**Scin, Scinderin, Rattus norvegicus [E9PU64]**

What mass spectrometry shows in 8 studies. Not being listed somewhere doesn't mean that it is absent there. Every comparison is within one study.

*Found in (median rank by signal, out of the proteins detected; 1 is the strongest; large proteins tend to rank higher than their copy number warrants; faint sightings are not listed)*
- colon | no. 400 of 1800 (1 study)
- bronchoalveolar lavage fluid | no. 220 of 470 (1 study)
- RCS cells | no. 840 of 3400 (1 study)
- kidney tubules | no. 2200 of 5900 (1 study)
- kidney | no. 2600 of 6200 (2 studies, 1900 to 3300)
- glomerulus | no. 3700 of 6200 (1 study)
- frontal cortex | no. 4300 of 6700 (1 study)

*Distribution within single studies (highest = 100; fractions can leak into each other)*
- kidney 100, lung 25

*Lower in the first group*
- bile acid diet (1% w/w, 10 days) vs control diet — colonic epithelial cells isolated from male Wistar Munich rats — 1.7x (n=5)

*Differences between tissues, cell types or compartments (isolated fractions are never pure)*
- tubules vs glomeruli, after ex vivo perifusion — Rattus norvegicus — 4x higher (n=3)
- lung vs kidney — Rattus norvegicus — 3.9x lower (n=4)